Title: FOS like 2, AP-1 transcription factor subunit (FOSL2) in Chlorocebus sabaeus

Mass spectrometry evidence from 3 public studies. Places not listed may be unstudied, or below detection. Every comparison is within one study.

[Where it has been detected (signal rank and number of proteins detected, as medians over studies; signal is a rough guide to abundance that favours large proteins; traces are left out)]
- Vero E6 cells (Chlorocebus sabaeus with Severe acute respiratory syndrome coronavirus 2) — rank 2000 of 5200 (2 studies, 1500 to 2400)
- Vero E6 cells — rank 2000 of 5100 (2 studies, 1600 to 2300)
- COS-7 cells — rank 3900 of 7900 (1 study)